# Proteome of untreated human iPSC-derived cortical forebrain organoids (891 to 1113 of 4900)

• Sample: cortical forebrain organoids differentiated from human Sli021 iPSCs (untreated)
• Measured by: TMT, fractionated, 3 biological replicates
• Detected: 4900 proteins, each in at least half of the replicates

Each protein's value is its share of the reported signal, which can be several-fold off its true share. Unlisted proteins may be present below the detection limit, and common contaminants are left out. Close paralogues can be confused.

{"rank": 891, "gene": "NANS", "accession": "Q9NR45", "description": "N-acetylneuraminate-9-phosphate synthase", "abundance (%)": 0.028}
{"rank": 892, "gene": "TARDBP", "accession": "Q13148", "description": "TAR DNA-binding protein 43", "abundance (%)": 0.028}
{"rank": 893, "gene": "VSNL1", "accession": "P62760", "description": "Visinin-like protein 1", "abundance (%)": 0.028}
{"rank": 894, "gene": "NADK2", "accession": "Q4G0N4", "description": "NAD kinase 2, mitochondrial", "abundance (%)": 0.028}
{"rank": 895, "gene": "FDXR", "accession": "P22570", "description": "NADPH:adrenodoxin oxidoreductase, mitochondrial", "abundance (%)": 0.028}
{"rank": 896, "gene": "DYNC1LI1", "accession": "Q9Y6G9", "description": "Cytoplasmic dynein 1 light intermediate chain 1", "abundance (%)": 0.028}
{"rank": 897, "gene": "ATL1", "accession": "Q8WXF7", "description": "Atlastin-1", "abundance (%)": 0.027}
{"rank": 898, "gene": "DPP3", "accession": "Q9NY33", "description": "Dipeptidyl peptidase 3", "abundance (%)": 0.027}
{"rank": 899, "gene": "SMARCA4", "accession": "P51532", "description": "SWI/SNF-related matrix-associated actin-dependent regulator of chromatin subfamily A member 4", "abundance (%)": 0.027}
{"rank": 900, "gene": "CRK", "accession": "P46108", "description": "Adapter molecule crk", "abundance (%)": 0.027}
{"rank": 901, "gene": "SRP72", "accession": "O76094", "description": "Signal recognition particle subunit SRP72", "abundance (%)": 0.027}
{"rank": 902, "gene": "MOGS", "accession": "Q13724", "description": "Mannosyl-oligosaccharide glucosidase", "abundance (%)": 0.027}
{"rank": 903, "gene": "GM2A", "accession": "P17900", "description": "Ganglioside GM2 activator", "abundance (%)": 0.027}
{"rank": 904, "gene": "SEPTIN11", "accession": "Q9NVA2", "description": "Septin-11", "abundance (%)": 0.027}
{"rank": 905, "gene": "RPL29", "accession": "P47914", "description": "Large ribosomal subunit protein eL29", "abundance (%)": 0.027}
{"rank": 906, "gene": "DIABLO", "accession": "Q9NR28", "description": "Diablo IAP-binding mitochondrial protein", "abundance (%)": 0.027}
{"rank": 907, "gene": "MAPK3", "accession": "P27361", "description": "Mitogen-activated protein kinase 3", "abundance (%)": 0.027}
{"rank": 908, "gene": "PLXNA1", "accession": "Q9UIW2", "description": "Plexin-A1", "abundance (%)": 0.027}
{"rank": 909, "gene": "GLDC", "accession": "P23378", "description": "Glycine dehydrogenase (decarboxylating), mitochondrial", "abundance (%)": 0.027}
{"rank": 910, "gene": "PACS1", "accession": "Q6VY07", "description": "Phosphofurin acidic cluster sorting protein 1", "abundance (%)": 0.027}
{"rank": 911, "gene": "IGSF3", "accession": "O75054", "description": "Immunoglobulin superfamily member 3", "abundance (%)": 0.027}
{"rank": 912, "gene": "CYFIP2", "accession": "Q96F07", "description": "Cytoplasmic FMR1-interacting protein 2", "abundance (%)": 0.027}
{"rank": 913, "gene": "PITPNA", "accession": "Q00169", "description": "Phosphatidylinositol transfer protein alpha isoform", "abundance (%)": 0.027}
{"rank": 914, "gene": "SCRIB", "accession": "Q14160", "description": "Protein scribble homolog", "abundance (%)": 0.027}
{"rank": 915, "gene": "QKI", "accession": "Q96PU8", "description": "KH domain-containing RNA-binding protein QKI", "abundance (%)": 0.027}
{"rank": 916, "gene": "VAC14", "accession": "Q08AM6", "description": "Protein VAC14 homolog", "abundance (%)": 0.027}
{"rank": 917, "gene": "SH3GLB1", "accession": "Q9Y371", "description": "Endophilin-B1", "abundance (%)": 0.027}
{"rank": 918, "gene": "CTTN", "accession": "Q14247", "description": "Src substrate cortactin", "abundance (%)": 0.027}
{"rank": 919, "gene": "NBEA", "accession": "Q8NFP9", "description": "Neurobeachin", "abundance (%)": 0.027}
{"rank": 920, "gene": "ABCF1", "accession": "Q8NE71", "description": "ATP-binding cassette sub-family F member 1", "abundance (%)": 0.027}
{"rank": 921, "gene": "POLR2B", "accession": "P30876", "description": "DNA-directed RNA polymerase II subunit RPB2", "abundance (%)": 0.027}
{"rank": 922, "gene": "EPB41L2", "accession": "O43491", "description": "Band 4.1-like protein 2", "abundance (%)": 0.027}
{"rank": 923, "gene": "MYO1B", "accession": "O43795", "description": "Unconventional myosin-Ib", "abundance (%)": 0.027}
{"rank": 924, "gene": "PDHB", "accession": "P11177", "description": "Pyruvate dehydrogenase E1 component subunit beta, mitochondrial", "abundance (%)": 0.027}
{"rank": 925, "gene": "RCC2", "accession": "Q9P258", "description": "Protein RCC2", "abundance (%)": 0.027}
{"rank": 926, "gene": "MVD", "accession": "P53602", "description": "Diphosphomevalonate decarboxylase", "abundance (%)": 0.027}
{"rank": 927, "gene": "SLC25A12", "accession": "O75746", "description": "Electrogenic aspartate/glutamate antiporter SLC25A12, mitochondrial", "abundance (%)": 0.027}
{"rank": 928, "gene": "WDR37", "accession": "Q9Y2I8", "description": "WD repeat-containing protein 37", "abundance (%)": 0.026}
{"rank": 929, "gene": "HNRNPLL", "accession": "Q8WVV9", "description": "Heterogeneous nuclear ribonucleoprotein L-like", "abundance (%)": 0.026}
{"rank": 930, "gene": "RPS15A", "accession": "P62244", "description": "Small ribosomal subunit protein uS8", "abundance (%)": 0.026}
{"rank": 931, "gene": "IQSEC1", "accession": "Q6DN90", "description": "IQ motif and SEC7 domain-containing protein 1", "abundance (%)": 0.026}
{"rank": 932, "gene": "FERMT2", "accession": "Q96AC1", "description": "Fermitin family homolog 2", "abundance (%)": 0.026}
{"rank": 933, "gene": "PSMA5", "accession": "P28066", "description": "Proteasome subunit alpha type-5", "abundance (%)": 0.026}
{"rank": 934, "gene": "RPS20", "accession": "P60866", "description": "Small ribosomal subunit protein uS10", "abundance (%)": 0.026}
{"rank": 935, "gene": "CORO2B", "accession": "Q9UQ03", "description": "Coronin-2B", "abundance (%)": 0.026}
{"rank": 936, "gene": "DDX23", "accession": "Q9BUQ8", "description": "Probable ATP-dependent RNA helicase DDX23", "abundance (%)": 0.026}
{"rank": 937, "gene": "APP", "accession": "P05067", "description": "Amyloid-beta precursor protein", "abundance (%)": 0.026}
{"rank": 938, "gene": "MSH6", "accession": "P52701", "description": "DNA mismatch repair protein Msh6", "abundance (%)": 0.026}
{"rank": 939, "gene": "SLC25A13", "accession": "Q9UJS0", "description": "Electrogenic aspartate/glutamate antiporter SLC25A13, mitochondrial", "abundance (%)": 0.026}
{"rank": 940, "gene": "OCIAD1", "accession": "Q9NX40", "description": "OCIA domain-containing protein 1", "abundance (%)": 0.026}
{"rank": 941, "gene": "TRIM2", "accession": "Q9C040", "description": "Tripartite motif-containing protein 2", "abundance (%)": 0.026}
{"rank": 942, "gene": "IQGAP2", "accession": "Q13576", "description": "Ras GTPase-activating-like protein IQGAP2", "abundance (%)": 0.026}
{"rank": 943, "gene": "HPRT1", "accession": "P00492", "description": "Hypoxanthine-guanine phosphoribosyltransferase", "abundance (%)": 0.026}
{"rank": 944, "gene": "FAM98B", "accession": "Q52LJ0", "description": "Protein FAM98B", "abundance (%)": 0.026}
{"rank": 945, "gene": "CAPRIN1", "accession": "Q14444", "description": "Caprin-1", "abundance (%)": 0.026}
{"rank": 946, "gene": "NUP210", "accession": "Q8TEM1", "description": "Nuclear pore membrane glycoprotein 210", "abundance (%)": 0.026}
{"rank": 947, "gene": "PDHX", "accession": "O00330", "description": "Pyruvate dehydrogenase protein X component, mitochondrial", "abundance (%)": 0.026}
{"rank": 948, "gene": "ITGAV", "accession": "P06756", "description": "Integrin alpha-V", "abundance (%)": 0.026}
{"rank": 949, "gene": "PPM1G", "accession": "O15355", "description": "Protein phosphatase 1G", "abundance (%)": 0.026}
{"rank": 950, "gene": "FSD1", "accession": "Q9BTV5", "description": "Fibronectin type III and SPRY domain-containing protein 1", "abundance (%)": 0.026}
{"rank": 951, "gene": "RHOA", "accession": "P61586", "description": "Transforming protein RhoA", "abundance (%)": 0.026}
{"rank": 952, "gene": "MAPRE2", "accession": "Q15555", "description": "Microtubule-associated protein RP/EB family member 2", "abundance (%)": 0.026}
{"rank": 953, "gene": "RPL38", "accession": "P63173", "description": "Large ribosomal subunit protein eL38", "abundance (%)": 0.026}
{"rank": 954, "gene": "PAPSS1", "accession": "O43252", "description": "Bifunctional 3'-phosphoadenosine 5'-phosphosulfate synthase 1", "abundance (%)": 0.026}
{"rank": 955, "gene": "RPN2", "accession": "P04844", "description": "Dolichyl-diphosphooligosaccharide--protein glycosyltransferase subunit 2", "abundance (%)": 0.026}
{"rank": 956, "gene": "CRKL", "accession": "P46109", "description": "Crk-like protein", "abundance (%)": 0.026}
{"rank": 957, "gene": "PTPRZ1", "accession": "P23471", "description": "Receptor-type tyrosine-protein phosphatase zeta", "abundance (%)": 0.026}
{"rank": 958, "gene": "VGF", "accession": "O15240", "description": "Neurosecretory protein VGF", "abundance (%)": 0.026}
{"rank": 959, "gene": "CPSF6", "accession": "Q16630", "description": "Cleavage and polyadenylation specificity factor subunit 6", "abundance (%)": 0.026}
{"rank": 960, "gene": "AFDN", "accession": "P55196", "description": "Afadin", "abundance (%)": 0.026}
{"rank": 961, "gene": "IPO9", "accession": "Q96P70", "description": "Importin-9", "abundance (%)": 0.026}
{"rank": 962, "gene": "SEPTIN5", "accession": "Q99719", "description": "Septin-5", "abundance (%)": 0.026}
{"rank": 963, "gene": "TAGLN2", "accession": "P37802", "description": "Transgelin-2", "abundance (%)": 0.026}
{"rank": 964, "gene": "PRPSAP2", "accession": "O60256", "description": "Phosphoribosyl pyrophosphate synthase-associated protein 2", "abundance (%)": 0.026}
{"rank": 965, "gene": "NAGK", "accession": "Q9UJ70", "description": "N-acetyl-D-glucosamine kinase", "abundance (%)": 0.026}
{"rank": 966, "gene": "PCYOX1", "accession": "Q9UHG3", "description": "Prenylcysteine oxidase 1", "abundance (%)": 0.025}
{"rank": 967, "gene": "TMED4", "accession": "Q7Z7H5", "description": "Transmembrane emp24 domain-containing protein 4", "abundance (%)": 0.025}
{"rank": 968, "gene": "SPOCK2", "accession": "Q92563", "description": "Testican-2", "abundance (%)": 0.025}
{"rank": 969, "gene": "SAP18", "accession": "O00422", "description": "Histone deacetylase complex subunit SAP18", "abundance (%)": 0.025}
{"rank": 970, "gene": "PUF60", "accession": "Q9UHX1", "description": "Poly(U)-binding-splicing factor PUF60", "abundance (%)": 0.025}
{"rank": 971, "gene": "AMPD2", "accession": "Q01433", "description": "AMP deaminase 2", "abundance (%)": 0.025}
{"rank": 972, "gene": "QPRT", "accession": "Q15274", "description": "Nicotinate-nucleotide pyrophosphorylase [carboxylating]", "abundance (%)": 0.025}
{"rank": 973, "gene": "ACSL3", "accession": "O95573", "description": "Fatty acid CoA ligase Acsl3", "abundance (%)": 0.025}
{"rank": 974, "gene": "THYN1", "accession": "Q9P016", "description": "Thymocyte nuclear protein 1", "abundance (%)": 0.025}
{"rank": 975, "gene": "CBX3", "accession": "Q13185", "description": "Chromobox protein homolog 3", "abundance (%)": 0.025}
{"rank": 976, "gene": "PABPC4", "accession": "Q13310", "description": "Polyadenylate-binding protein 4", "abundance (%)": 0.025}
{"rank": 977, "gene": "BANF1", "accession": "O75531", "description": "Barrier-to-autointegration factor", "abundance (%)": 0.025}
{"rank": 978, "gene": "GNAQ", "accession": "P50148", "description": "Guanine nucleotide-binding protein G(q) subunit alpha", "abundance (%)": 0.025}
{"rank": 979, "gene": "XPO7", "accession": "Q9UIA9", "description": "Exportin-7", "abundance (%)": 0.025}
{"rank": 980, "gene": "PALM", "accession": "O75781", "description": "Paralemmin-1", "abundance (%)": 0.025}
{"rank": 981, "gene": "SNRPB", "accession": "P14678", "description": "Small nuclear ribonucleoprotein-associated proteins B and B'", "abundance (%)": 0.025}
{"rank": 982, "gene": "THOP1", "accession": "P52888", "description": "Thimet oligopeptidase", "abundance (%)": 0.025}
{"rank": 983, "gene": "GOT2", "accession": "P00505", "description": "Aspartate aminotransferase, mitochondrial", "abundance (%)": 0.025}
{"rank": 984, "gene": "ARPC4", "accession": "P59998", "description": "Actin-related protein 2/3 complex subunit 4", "abundance (%)": 0.025}
{"rank": 985, "gene": "GSPT1", "accession": "P15170", "description": "Eukaryotic peptide chain release factor GTP-binding subunit ERF3A", "abundance (%)": 0.025}
{"rank": 986, "gene": "PCNA", "accession": "P12004", "description": "Proliferating cell nuclear antigen", "abundance (%)": 0.025}
{"rank": 987, "gene": "TPP2", "accession": "P29144", "description": "Tripeptidyl-peptidase 2", "abundance (%)": 0.025}
{"rank": 988, "gene": "SRRM1", "accession": "Q8IYB3", "description": "Serine/arginine repetitive matrix protein 1", "abundance (%)": 0.025}
{"rank": 989, "gene": "USP14", "accession": "P54578", "description": "Ubiquitin carboxyl-terminal hydrolase 14", "abundance (%)": 0.025}
{"rank": 990, "gene": "DNM2", "accession": "P50570", "description": "Dynamin-2", "abundance (%)": 0.025}
{"rank": 991, "gene": "SON", "accession": "P18583", "description": "Protein SON", "abundance (%)": 0.025}
{"rank": 992, "gene": "TCERG1", "accession": "O14776", "description": "Transcription elongation regulator 1", "abundance (%)": 0.025}
{"rank": 993, "gene": "CRAT", "accession": "P43155", "description": "Carnitine O-acetyltransferase", "abundance (%)": 0.025}
{"rank": 994, "gene": "ARL6IP1", "accession": "Q15041", "description": "ADP-ribosylation factor-like protein 6-interacting protein 1", "abundance (%)": 0.025}
{"rank": 995, "gene": "ASNS", "accession": "P08243", "description": "Asparagine synthetase [glutamine-hydrolyzing]", "abundance (%)": 0.025}
{"rank": 996, "gene": "ARVCF", "accession": "O00192", "description": "Splicing regulator ARVCF", "abundance (%)": 0.025}
{"rank": 997, "gene": "CTPS1", "accession": "P17812", "description": "CTP synthase 1", "abundance (%)": 0.025}
{"rank": 998, "gene": "SLC25A22", "accession": "Q9H936", "description": "Mitochondrial glutamate carrier 1", "abundance (%)": 0.025}
{"rank": 999, "gene": "LRRC40", "accession": "Q9H9A6", "description": "Leucine-rich repeat-containing protein 40", "abundance (%)": 0.025}
{"rank": 1000, "gene": "SYN1", "accession": "P17600", "description": "Synapsin-1", "abundance (%)": 0.025}
{"rank": 1001, "gene": "SRC", "accession": "P12931", "description": "Proto-oncogene tyrosine-protein kinase Src", "abundance (%)": 0.025}
{"rank": 1002, "gene": "SNX2", "accession": "O60749", "description": "Sorting nexin-2", "abundance (%)": 0.025}
{"rank": 1003, "gene": "PCCA", "accession": "P05165", "description": "Propionyl-CoA carboxylase alpha chain, mitochondrial", "abundance (%)": 0.025}
{"rank": 1004, "gene": "BAG6", "accession": "P46379", "description": "Large proline-rich protein BAG6", "abundance (%)": 0.025}
{"rank": 1005, "gene": "SAFB", "accession": "Q15424", "description": "Scaffold attachment factor B1", "abundance (%)": 0.025}
{"rank": 1006, "gene": "EHD1", "accession": "Q9H4M9", "description": "EH domain-containing protein 1", "abundance (%)": 0.025}
{"rank": 1007, "gene": "GAA", "accession": "P10253", "description": "Lysosomal alpha-glucosidase", "abundance (%)": 0.025}
{"rank": 1008, "gene": "MPST", "accession": "P25325", "description": "3-mercaptopyruvate sulfurtransferase", "abundance (%)": 0.025}
{"rank": 1009, "gene": "RABEP1", "accession": "Q15276", "description": "Rab GTPase-binding effector protein 1", "abundance (%)": 0.024}
{"rank": 1010, "gene": "COPS6", "accession": "Q7L5N1", "description": "COP9 signalosome complex subunit 6", "abundance (%)": 0.024}
{"rank": 1011, "gene": "ANP32E", "accession": "Q9BTT0", "description": "Acidic leucine-rich nuclear phosphoprotein 32 family member E", "abundance (%)": 0.024}
{"rank": 1012, "gene": "CDC42", "accession": "P60953", "description": "Cell division control protein 42 homolog", "abundance (%)": 0.024}
{"rank": 1013, "gene": "NLN", "accession": "Q9BYT8", "description": "Neurolysin, mitochondrial", "abundance (%)": 0.024}
{"rank": 1014, "gene": "FKBP2", "accession": "P26885", "description": "Peptidyl-prolyl cis-trans isomerase FKBP2", "abundance (%)": 0.024}
{"rank": 1015, "gene": "CAPN2", "accession": "P17655", "description": "Calpain-2 catalytic subunit", "abundance (%)": 0.024}
{"rank": 1016, "gene": "ARL3", "accession": "P36405", "description": "ADP-ribosylation factor-like protein 3", "abundance (%)": 0.024}
{"rank": 1017, "gene": "SH3GL1", "accession": "Q99961", "description": "Endophilin-A2", "abundance (%)": 0.024}
{"rank": 1018, "gene": "NUDT5", "accession": "Q9UKK9", "description": "ADP-sugar pyrophosphatase", "abundance (%)": 0.024}
{"rank": 1019, "gene": "EIF4A1", "accession": "P60842", "description": "Eukaryotic initiation factor 4A-I", "abundance (%)": 0.024}
{"rank": 1020, "gene": "PFDN5", "accession": "Q99471", "description": "Prefoldin subunit 5", "abundance (%)": 0.024}
{"rank": 1021, "gene": "CAD", "accession": "P27708", "description": "Multifunctional protein CAD", "abundance (%)": 0.024}
{"rank": 1022, "gene": "CISD2", "accession": "Q8N5K1", "description": "CDGSH iron-sulfur domain-containing protein 2", "abundance (%)": 0.024}
{"rank": 1023, "gene": "RAP1GDS1", "accession": "P52306", "description": "Rap1 GTPase-GDP dissociation stimulator 1", "abundance (%)": 0.024}
{"rank": 1024, "gene": "DNAJC3", "accession": "Q13217", "description": "DnaJ homolog subfamily C member 3", "abundance (%)": 0.024}
{"rank": 1025, "gene": "EIF3I", "accession": "Q13347", "description": "Eukaryotic translation initiation factor 3 subunit I", "abundance (%)": 0.024}
{"rank": 1026, "gene": "PRKCA", "accession": "P17252", "description": "Protein kinase C alpha type", "abundance (%)": 0.024}
{"rank": 1027, "gene": "ISYNA1", "accession": "Q9NPH2", "description": "Inositol-3-phosphate synthase 1", "abundance (%)": 0.024}
{"rank": 1028, "gene": "RPL22", "accession": "P35268", "description": "Large ribosomal subunit protein eL22", "abundance (%)": 0.024}
{"rank": 1029, "gene": "COPG1", "accession": "Q9Y678", "description": "Coatomer subunit gamma-1", "abundance (%)": 0.024}
{"rank": 1030, "gene": "RANGAP1", "accession": "P46060", "description": "Ran GTPase-activating protein 1", "abundance (%)": 0.024}
{"rank": 1031, "gene": "PDLIM3", "accession": "Q53GG5", "description": "PDZ and LIM domain protein 3", "abundance (%)": 0.024}
{"rank": 1032, "gene": "CUL5", "accession": "Q93034", "description": "Cullin-5", "abundance (%)": 0.024}
{"rank": 1033, "gene": "PSMB5", "accession": "P28074", "description": "Proteasome subunit beta type-5", "abundance (%)": 0.024}
{"rank": 1034, "gene": "EIF4H", "accession": "Q15056", "description": "Eukaryotic translation initiation factor 4H", "abundance (%)": 0.024}
{"rank": 1035, "gene": "CBX5", "accession": "P45973", "description": "Chromobox protein homolog 5", "abundance (%)": 0.024}
{"rank": 1036, "gene": "YBX1", "accession": "P67809", "description": "Y-box-binding protein 1", "abundance (%)": 0.024}
{"rank": 1037, "gene": "CRYAB", "accession": "P02511", "description": "Alpha-crystallin B chain", "abundance (%)": 0.024}
{"rank": 1038, "gene": "CNPY2", "accession": "Q9Y2B0", "description": "Protein canopy homolog 2", "abundance (%)": 0.024}
{"rank": 1039, "gene": "CNOT1", "accession": "A5YKK6", "description": "CCR4-NOT transcription complex subunit 1", "abundance (%)": 0.024}
{"rank": 1040, "gene": "CDC37", "accession": "Q16543", "description": "Hsp90 co-chaperone Cdc37", "abundance (%)": 0.024}
{"rank": 1041, "gene": "PTBP2", "accession": "Q9UKA9", "description": "Polypyrimidine tract-binding protein 2", "abundance (%)": 0.023}
{"rank": 1042, "gene": "PDS5B", "accession": "Q9NTI5", "description": "Sister chromatid cohesion protein PDS5 homolog B", "abundance (%)": 0.023}
{"rank": 1043, "gene": "TPP1", "accession": "O14773", "description": "Tripeptidyl-peptidase 1", "abundance (%)": 0.023}
{"rank": 1044, "gene": "WDR82", "accession": "Q6UXN9", "description": "WD repeat-containing protein 82", "abundance (%)": 0.023}
{"rank": 1045, "gene": "MAP1LC3B2", "accession": "A6NCE7", "description": "Microtubule-associated protein 1 light chain 3 beta 2", "abundance (%)": 0.023}
{"rank": 1046, "gene": "SLC25A24", "accession": "Q6NUK1", "description": "Mitochondrial adenyl nucleotide antiporter SLC25A24", "abundance (%)": 0.023}
{"rank": 1047, "gene": "COPB1", "accession": "P53618", "description": "Coatomer subunit beta", "abundance (%)": 0.023}
{"rank": 1048, "gene": "PPA2", "accession": "Q9H2U2", "description": "Inorganic pyrophosphatase 2, mitochondrial", "abundance (%)": 0.023}
{"rank": 1049, "gene": "MMUT", "accession": "P22033", "description": "Methylmalonyl-CoA mutase, mitochondrial", "abundance (%)": 0.023}
{"rank": 1050, "gene": "PLCD1", "accession": "P51178", "description": "1-phosphatidylinositol 4,5-bisphosphate phosphodiesterase delta-1", "abundance (%)": 0.023}
{"rank": 1051, "gene": "ABHD10", "accession": "Q9NUJ1", "description": "Palmitoyl-protein thioesterase ABHD10, mitochondrial", "abundance (%)": 0.023}
{"rank": 1052, "gene": "BOLA2", "accession": "Q9H3K6", "description": "BolA-like protein 2", "abundance (%)": 0.023}
{"rank": 1053, "gene": "FUS", "accession": "P35637", "description": "RNA-binding protein FUS", "abundance (%)": 0.023}
{"rank": 1054, "gene": "NACA", "accession": "E9PAV3", "description": "Nascent polypeptide-associated complex subunit alpha, muscle-specific form", "abundance (%)": 0.023}
{"rank": 1055, "gene": "GSTA4", "accession": "O15217", "description": "Glutathione S-transferase A4", "abundance (%)": 0.023}
{"rank": 1056, "gene": "OCRL", "accession": "Q01968", "description": "Inositol polyphosphate 5-phosphatase OCRL", "abundance (%)": 0.023}
{"rank": 1057, "gene": "SF1", "accession": "Q15637", "description": "Splicing factor 1", "abundance (%)": 0.023}
{"rank": 1058, "gene": "PACSIN2", "accession": "Q9UNF0", "description": "Protein kinase C and casein kinase substrate in neurons protein 2", "abundance (%)": 0.023}
{"rank": 1059, "gene": "TUBB6", "accession": "Q9BUF5", "description": "Tubulin beta-6 chain", "abundance (%)": 0.023}
{"rank": 1060, "gene": "NDRG4", "accession": "Q9ULP0", "description": "Protein NDRG4", "abundance (%)": 0.023}
{"rank": 1061, "gene": "RPS24", "accession": "P62847", "description": "Small ribosomal subunit protein eS24", "abundance (%)": 0.023}
{"rank": 1062, "gene": "ALDH1B1", "accession": "P30837", "description": "Aldehyde dehydrogenase X, mitochondrial", "abundance (%)": 0.023}
{"rank": 1063, "gene": "DYNLL1", "accession": "P63167", "description": "Dynein light chain 1, cytoplasmic", "abundance (%)": 0.023}
{"rank": 1064, "gene": "PPA1", "accession": "Q15181", "description": "Inorganic pyrophosphatase", "abundance (%)": 0.023}
{"rank": 1065, "gene": "PMVK", "accession": "Q15126", "description": "Phosphomevalonate kinase", "abundance (%)": 0.023}
{"rank": 1066, "gene": "PRPF31", "accession": "Q8WWY3", "description": "U4/U6 small nuclear ribonucleoprotein Prp31", "abundance (%)": 0.023}
{"rank": 1067, "gene": "TPM3", "accession": "P06753", "description": "Tropomyosin alpha-3 chain", "abundance (%)": 0.023}
{"rank": 1068, "gene": "SPCS2", "accession": "Q15005", "description": "Signal peptidase complex subunit 2", "abundance (%)": 0.023}
{"rank": 1069, "gene": "TMSB10", "accession": "P63313", "description": "Thymosin beta-10", "abundance (%)": 0.023}
{"rank": 1070, "gene": "UBE3A", "accession": "Q05086", "description": "Ubiquitin-protein ligase E3A", "abundance (%)": 0.023}
{"rank": 1071, "gene": "CSNK2B", "accession": "P67870", "description": "Casein kinase II subunit beta", "abundance (%)": 0.023}
{"rank": 1072, "gene": "PC", "accession": "P11498", "description": "Pyruvate carboxylase, mitochondrial", "abundance (%)": 0.023}
{"rank": 1073, "gene": "GNB1", "accession": "P62873", "description": "Guanine nucleotide-binding protein G(I)/G(S)/G(T) subunit beta-1", "abundance (%)": 0.023}
{"rank": 1074, "gene": "FNBP1L", "accession": "Q5T0N5", "description": "Formin-binding protein 1-like", "abundance (%)": 0.023}
{"rank": 1075, "gene": "ESD", "accession": "P10768", "description": "S-formylglutathione hydrolase", "abundance (%)": 0.023}
{"rank": 1076, "gene": "HACD3", "accession": "Q9P035", "description": "Very-long-chain (3R)-3-hydroxyacyl-CoA dehydratase 3", "abundance (%)": 0.023}
{"rank": 1077, "gene": "PAFAH1B2", "accession": "P68402", "description": "Platelet-activating factor acetylhydrolase IB subunit alpha2", "abundance (%)": 0.023}
{"rank": 1078, "gene": "GATD3B", "accession": "A0A0B4J2D5", "description": "Putative glutamine amidotransferase-like class 1 domain-containing protein 3B, mitochondrial", "abundance (%)": 0.023}
{"rank": 1079, "gene": "GDPD1", "accession": "Q8N9F7", "description": "Lysophospholipase D GDPD1", "abundance (%)": 0.023}
{"rank": 1080, "gene": "CYCS", "accession": "P99999", "description": "Cytochrome c", "abundance (%)": 0.023}
{"rank": 1081, "gene": "SKP1", "accession": "P63208", "description": "S-phase kinase-associated protein 1", "abundance (%)": 0.023}
{"rank": 1082, "gene": "TM9SF3", "accession": "Q9HD45", "description": "Transmembrane 9 superfamily member 3", "abundance (%)": 0.023}
{"rank": 1083, "gene": "NCAM2", "accession": "O15394", "description": "Neural cell adhesion molecule 2", "abundance (%)": 0.023}
{"rank": 1084, "gene": "MT-CO2", "accession": "P00403", "description": "Cytochrome c oxidase subunit 2", "abundance (%)": 0.023}
{"rank": 1085, "gene": "NDUFS2", "accession": "O75306", "description": "NADH dehydrogenase [ubiquinone] iron-sulfur protein 2, mitochondrial", "abundance (%)": 0.023}
{"rank": 1086, "gene": "ECI1", "accession": "P42126", "description": "Enoyl-CoA delta isomerase 1, mitochondrial", "abundance (%)": 0.023}
{"rank": 1087, "gene": "EIF2S2", "accession": "P20042", "description": "Eukaryotic translation initiation factor 2 subunit 2", "abundance (%)": 0.023}
{"rank": 1088, "gene": "NOLC1", "accession": "Q14978", "description": "Nucleolar and coiled-body phosphoprotein 1", "abundance (%)": 0.023}
{"rank": 1089, "gene": "AIMP1", "accession": "Q12904", "description": "Aminoacyl tRNA synthase complex-interacting multifunctional protein 1", "abundance (%)": 0.023}
{"rank": 1090, "gene": "ACTR1A", "accession": "P61163", "description": "Alpha-centractin", "abundance (%)": 0.023}
{"rank": 1091, "gene": "SYP", "accession": "P08247", "description": "Synaptophysin", "abundance (%)": 0.023}
{"rank": 1092, "gene": "RAB35", "accession": "Q15286", "description": "Ras-related protein Rab-35", "abundance (%)": 0.023}
{"rank": 1093, "gene": "YWHAB", "accession": "P31946", "description": "14-3-3 protein beta/alpha", "abundance (%)": 0.022}
{"rank": 1094, "gene": "SCCPDH", "accession": "Q8NBX0", "description": "Saccharopine dehydrogenase-like oxidoreductase", "abundance (%)": 0.022}
{"rank": 1095, "gene": "LSM4", "accession": "Q9Y4Z0", "description": "U6 snRNA-associated Sm-like protein LSm4", "abundance (%)": 0.022}
{"rank": 1096, "gene": "ATP5IF1", "accession": "Q9UII2", "description": "ATPase inhibitor, mitochondrial", "abundance (%)": 0.022}
{"rank": 1097, "gene": "LMAN2", "accession": "Q12907", "description": "Vesicular integral-membrane protein VIP36", "abundance (%)": 0.022}
{"rank": 1098, "gene": "PGRMC2", "accession": "O15173", "description": "Membrane-associated progesterone receptor component 2", "abundance (%)": 0.022}
{"rank": 1099, "gene": "MAP2K1", "accession": "Q02750", "description": "Dual specificity mitogen-activated protein kinase kinase 1", "abundance (%)": 0.022}
{"rank": 1100, "gene": "PPP1R12A", "accession": "O14974", "description": "Protein phosphatase 1 regulatory subunit 12A", "abundance (%)": 0.022}
{"rank": 1101, "gene": "CPD", "accession": "O75976", "description": "Carboxypeptidase D", "abundance (%)": 0.022}
{"rank": 1102, "gene": "MRC2", "accession": "Q9UBG0", "description": "C-type mannose receptor 2", "abundance (%)": 0.022}
{"rank": 1103, "gene": "ACSL4", "accession": "O60488", "description": "Long-chain-fatty-acid--CoA ligase 4", "abundance (%)": 0.022}
{"rank": 1104, "gene": "HSDL1", "accession": "Q3SXM5", "description": "Inactive hydroxysteroid dehydrogenase-like protein 1", "abundance (%)": 0.022}
{"rank": 1105, "gene": "CACNA2D1", "accession": "P54289", "description": "Voltage-dependent calcium channel subunit alpha-2/delta-1", "abundance (%)": 0.022}
{"rank": 1106, "gene": "SLC2A3", "accession": "P11169", "description": "Solute carrier family 2, facilitated glucose transporter member 3", "abundance (%)": 0.022}
{"rank": 1107, "gene": "TIPRL", "accession": "O75663", "description": "TIP41-like protein", "abundance (%)": 0.022}
{"rank": 1108, "gene": "HSPB1", "accession": "P04792", "description": "Heat shock protein beta-1", "abundance (%)": 0.022}
{"rank": 1109, "gene": "CPE", "accession": "P16870", "description": "Carboxypeptidase E", "abundance (%)": 0.022}
{"rank": 1110, "gene": "BLMH", "accession": "Q13867", "description": "Bleomycin hydrolase", "abundance (%)": 0.022}
{"rank": 1111, "gene": "RSL1D1", "accession": "O76021", "description": "Ribosomal L1 domain-containing protein 1", "abundance (%)": 0.022}
{"rank": 1112, "gene": "SNRPD2", "accession": "P62316", "description": "Small nuclear ribonucleoprotein Sm D2", "abundance (%)": 0.022}
{"rank": 1113, "gene": "DYNC1I2", "accession": "Q13409", "description": "Cytoplasmic dynein 1 intermediate chain 2", "abundance (%)": 0.022}